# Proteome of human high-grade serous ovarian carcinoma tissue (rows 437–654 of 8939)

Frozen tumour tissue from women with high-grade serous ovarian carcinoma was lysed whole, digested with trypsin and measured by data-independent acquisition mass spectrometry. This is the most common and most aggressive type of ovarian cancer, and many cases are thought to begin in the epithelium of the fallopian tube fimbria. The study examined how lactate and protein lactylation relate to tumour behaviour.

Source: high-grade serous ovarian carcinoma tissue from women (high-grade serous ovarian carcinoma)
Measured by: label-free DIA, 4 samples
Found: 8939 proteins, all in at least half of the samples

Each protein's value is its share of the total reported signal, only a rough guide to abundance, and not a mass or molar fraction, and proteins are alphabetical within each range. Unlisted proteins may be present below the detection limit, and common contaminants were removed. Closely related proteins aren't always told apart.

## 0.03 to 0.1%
A1BG – Alpha-1B-glycoprotein
ACO2 – Aconitate hydratase, mitochondrial
AHSG – Alpha-2-HS-glycoprotein
AIFM1 – Apoptosis-inducing factor 1, mitochondrial
AIP – AH receptor-interacting protein
AK2 – Adenylate kinase 2, mitochondrial
AKR1A1 – Aldo-keto reductase family 1 member A1
AKR1B1 – Aldo-keto reductase family 1 member B1
AOAH – Acyloxyacyl hydrolase
APMAP – Adipocyte plasma membrane-associated protein
ARPC1B – Actin-related protein 2/3 complex subunit 1B
ARPC3 – Actin-related protein 2/3 complex subunit 3
ARSB – Arylsulfatase B
ATIC – Bifunctional purine biosynthesis protein ATIC
ATP1B1 – Sodium/potassium-transporting ATPase subunit beta-1
ATP2A2 – Sarcoplasmic/endoplasmic reticulum calcium ATPase 2
ATP5F1C – ATP synthase F(1) complex subunit gamma, mitochondrial
ATP5MF – ATP synthase F(0) complex subunit f, mitochondrial
ATP5MJ – ATP synthase F(0) complex subunit j, mitochondrial
ATP5PD – ATP synthase peripheral stalk subunit d, mitochondrial
BANF1 – Barrier-to-autointegration factor
BSG – Basigin
C1QBP – Complement component 1 Q subcomponent-binding protein, mitochondrial
CALD1 – Caldesmon
CAND1 – Cullin-associated NEDD8-dissociated protein 1
CAPN1 – Calpain-1 catalytic subunit
CCT2 – T-complex protein 1 subunit beta
CCT4 – T-complex protein 1 subunit delta
CCT5 – T-complex protein 1 subunit epsilon
CCT6A – T-complex protein 1 subunit zeta
CCT7 – T-complex protein 1 subunit eta
CD47 – Leukocyte surface antigen CD47
CD59 – CD59 glycoprotein
CD9 – CD9 antigen
CDC37 – Hsp90 co-chaperone Cdc37
CFB – Complement factor B
CFH – Complement factor H
CLTA – Clathrin light chain A
CMPK1 – UMP-CMP kinase
CNOT3 – CCR4-NOT transcription complex subunit 3
CNPY2 – Protein canopy homolog 2
COL12A1 – Collagen alpha-1(XII) chain
COPA – Coatomer subunit alpha
COPB1 – Coatomer subunit beta
COX5A – Cytochrome c oxidase subunit 5A, mitochondrial
COX7A2 – Cytochrome c oxidase subunit 7A2, mitochondrial
CRABP2 – Cellular retinoic acid-binding protein 2
CSE1L – Exportin-2
CTNNB1 – Catenin beta-1
DCAF11 – DDB1- and CUL4-associated factor 11
DCN – Decorin
DHX9 – ATP-dependent RNA helicase A
DPYSL2 – Dihydropyrimidinase-related protein 2
DYNLL1 – Dynein light chain 1, cytoplasmic
ECHS1 – Enoyl-CoA hydratase, mitochondrial
EIF4H – Eukaryotic translation initiation factor 4H
ERH – Enhancer of rudimentary homolog
ERP44 – Endoplasmic reticulum resident protein 44
EWSR1 – RNA-binding protein EWS
FASN – Fatty acid synthase
FKBP3 – Peptidyl-prolyl cis-trans isomerase FKBP3
FLNB – Filamin-B
FN1 – Fibronectin
FOLR1 – Folate receptor alpha
FUBP1 – Far upstream element-binding protein 1
GART – Trifunctional purine biosynthetic protein adenosine-3
GET3 – ATPase GET3
GSTK1 – Glutathione S-transferase kappa 1
GTF2I – General transcription factor II-I
HADHA – Trifunctional enzyme subunit alpha, mitochondrial
HADHB – Trifunctional enzyme subunit beta, mitochondrial
HBG1 – Hemoglobin subunit gamma-1
HLA-C – HLA class I histocompatibility antigen, C alpha chain
HLA-DRA – HLA class II histocompatibility antigen, DR alpha chain
HM13 – Signal peptide peptidase
HP1BP3 – Heterochromatin protein 1-binding protein 3
HSD17B10 – 3-hydroxyacyl-CoA dehydrogenase type-2
HYOU1 – Hypoxia up-regulated protein 1
IGKV3-20 – Immunoglobulin kappa variable 3-20
IGKV4-1 – Immunoglobulin kappa variable 4-1
IQGAP1 – Ras GTPase-activating-like protein IQGAP1
ISG15 – Ubiquitin-like protein ISG15
ITGB1 – Integrin beta-1
ITIH2 – Inter-alpha-trypsin inhibitor heavy chain H2
KHDRBS1 – KH domain-containing, RNA-binding, signal transduction-associated protein 1
KPNB1 – Importin subunit beta-1
KRT7 – Keratin, type II cytoskeletal 7
LAMP2 – Lysosome-associated membrane glycoprotein 2
LMAN2 – Vesicular integral-membrane protein VIP36
LRPPRC – Leucine-rich PPR motif-containing protein, mitochondrial
LRRC59 – Leucine-rich repeat-containing protein 59
MAP4 – Microtubule-associated protein 4
MAPK1 – Mitogen-activated protein kinase 1
MGST2 – Microsomal glutathione S-transferase 2
MTHFD1 – C-1-tetrahydrofolate synthase, cytoplasmic
MYL9 – Myosin regulatory light polypeptide 9
NAMPT – Nicotinamide phosphoribosyltransferase
NASP – Nuclear autoantigenic sperm protein
NDRG1 – Protein NDRG1
NDUFA13 – NADH dehydrogenase [ubiquinone] 1 alpha subcomplex subunit 13
NIPSNAP1 – Protein NipSnap homolog 1
NNT – NAD(P) transhydrogenase, mitochondrial
NUMA1 – Nuclear mitotic apparatus protein 1
NUP205 – Nuclear pore complex protein Nup205
NUP54 – Nucleoporin p54
PA2G4 – Proliferation-associated protein 2G4
PAFAH1B3 – Platelet-activating factor acetylhydrolase IB subunit alpha1
PCNA – Proliferating cell nuclear antigen
PDCD6IP – Programmed cell death 6-interacting protein
PDLIM1 – PDZ and LIM domain protein 1
PDXK – Pyridoxal kinase
PFN2 – Profilin-2
PGM1 – Phosphoglucomutase-1
PLCH1 – 1-phosphatidylinositol 4,5-bisphosphate phosphodiesterase eta-1
PLIN1 – Perilipin-1
POTEI – POTE ankyrin domain family member I
PPA2 – Inorganic pyrophosphatase 2, mitochondrial
PRPF19 – Pre-mRNA-processing factor 19
PRPS1 – Ribose-phosphate pyrophosphokinase 1
PSMA7 – Proteasome subunit alpha type-7
PYGB – Glycogen phosphorylase, brain form
RAB6A – Ras-related protein Rab-6A
RAD23A – UV excision repair protein RAD23 homolog A
RANBP1 – Ran-specific GTPase-activating protein
RAP1BL/RAP1B – Ras-related protein Rap-1b-like protein
RARS1 – Arginine--tRNA ligase, cytoplasmic
RBBP7 – Histone-binding protein RBBP7
RPL19 – Large ribosomal subunit protein eL19
RPL21 – Large ribosomal subunit protein eL21
RPL32 – Large ribosomal subunit protein eL32
RPL36 – Large ribosomal subunit protein eL36
RPL38 – Large ribosomal subunit protein eL38
RPN2 – Dolichyl-diphosphooligosaccharide--protein glycosyltransferase subunit 2
RPS27 – Small ribosomal subunit protein eS27
RPS28 – Small ribosomal subunit protein eS28
RSL1D1 – Ribosomal L1 domain-containing protein 1
RTN3 – Reticulon-3
RTN4 – Reticulon-4
S100A9 – Protein S100-A9
SCCPDH – Saccharopine dehydrogenase-like oxidoreductase
SDHA – Succinate dehydrogenase [ubiquinone] flavoprotein subunit, mitochondrial
SDHB – Succinate dehydrogenase [ubiquinone] iron-sulfur subunit, mitochondrial
SEPTIN7 – Septin-7
SEPTIN9 – Septin-9
SERPINC1 – Antithrombin-III
SKP1 – S-phase kinase-associated protein 1
SND1 – Staphylococcal nuclease domain-containing protein 1
SRP14 – Signal recognition particle 14 kDa protein
SRSF2 – Serine/arginine-rich splicing factor 2
SRSF7 – Serine/arginine-rich splicing factor 7
SSR1 – Translocon-associated protein subunit alpha
STAT1 – Signal transducer and activator of transcription 1-alpha/beta
SUB1 – Activated RNA polymerase II transcriptional coactivator p15
SURF4 – Surfeit locus protein 4
SYNGR2 – Synaptogyrin-2
SYPL1 – Synaptophysin-like protein 1
TAGLN – Transgelin
TAPBP – Tapasin
THY1 – Thy-1 membrane glycoprotein
TIMM13 – Mitochondrial import inner membrane translocase subunit Tim13
TMED10 – Transmembrane emp24 domain-containing protein 10
TMPO – Lamina-associated polypeptide 2, isoforms beta/gamma
TXNDC17 – Thioredoxin domain-containing protein 17
TXNDC5 – Thioredoxin domain-containing protein 5
UBA3 – NEDD8-activating enzyme E1 catalytic subunit
UBE2L3 – Ubiquitin-conjugating enzyme E2 L3
UBE2V1 – Ubiquitin-conjugating enzyme E2 variant 1
UBE2V2 – Ubiquitin-conjugating enzyme E2 variant 2
UGP2 – UTP--glucose-1-phosphate uridylyltransferase
UQCR10 – Cytochrome b-c1 complex subunit 9
UQCRC1 – Cytochrome b-c1 complex subunit 1, mitochondrial
VAT1 – Synaptic vesicle membrane protein VAT-1 homolog
VDAC3 – Non-selective voltage-gated ion channel VDAC3
VPS35 – Vacuolar protein sorting-associated protein 35
VTN – Vitronectin
YBX1 – Y-box-binding protein 1
YWHAH – 14-3-3 protein eta
YWHAQ – 14-3-3 protein theta

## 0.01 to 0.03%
ABRACL – Costars family protein ABRACL
ANXA11 – Annexin A11
ANXA3 – Annexin A3
C4BPA – C4b-binding protein alpha chain
CACYBP – Calcyclin-binding protein
CD63 – CD63 antigen
CRIP2 – Cysteine-rich protein 2
DDAH1 – N(G),N(G)-dimethylarginine dimethylaminohydrolase 1
DDX3X – ATP-dependent RNA helicase DDX3X
DEK – Protein DEK
DYNC1H1 – Cytoplasmic dynein 1 heavy chain 1
DYNLL2 – Dynein light chain 2, cytoplasmic
EDF1 – Endothelial differentiation-related factor 1
EIF4A2 – Eukaryotic initiation factor 4A-II
EIF4B – Eukaryotic translation initiation factor 4B
EPRS1 – Bifunctional glutamate/proline--tRNA ligase
ESD – S-formylglutathione hydrolase
HNRNPAB – Heterogeneous nuclear ribonucleoprotein A/B
HNRNPDL – Heterogeneous nuclear ribonucleoprotein D-like
HNRNPF – Heterogeneous nuclear ribonucleoprotein F
HSD17B12 – Very-long-chain 3-oxoacyl-CoA reductase
LAMP1 – Lysosome-associated membrane glycoprotein 1
LTA4H – Leukotriene A-4 hydrolase
NAP1L1 – Nucleosome assembly protein 1-like 1
NDUFAB1 – Acyl carrier protein, mitochondrial
NEDD8 – Ubiquitin-like protein NEDD8
PDCD6 – Programmed cell death protein 6
PRDX4 – Peroxiredoxin-4
PSMA4 – Proteasome subunit alpha type-4
RBMX – RNA-binding motif protein, X chromosome
SEPTIN11 – Septin-11
SNRPD2 – Small nuclear ribonucleoprotein Sm D2
SPON1 – Spondin-1
SSR4 – Translocon-associated protein subunit delta
STRBP – Spermatid perinuclear RNA-binding protein
TBCA – Tubulin-specific chaperone A
TMEM33 – Transmembrane protein 33
UQCRQ – Cytochrome b-c1 complex subunit 8
USP14 – Ubiquitin carboxyl-terminal hydrolase 14
WDPCP – WD repeat-containing and planar cell polarity effector protein fritz homolog